**Thiazole synthase (thiG) in Phaeodactylum tricornutum [A0T0L1]**

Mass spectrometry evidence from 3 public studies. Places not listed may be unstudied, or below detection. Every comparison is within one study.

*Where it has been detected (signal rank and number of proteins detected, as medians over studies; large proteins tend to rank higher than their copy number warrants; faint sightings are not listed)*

cultured cells | #1100 of 3800 (3 studies, 860 to 2500)
cultured cells (Phaeodactylum tricornutum with Marinobacter sp.) | #1300 of 4300 (1 study)
cultured cells (Phaeodactylum tricornutum with Rhodophyticola sp.) | #1500 of 4600 (1 study)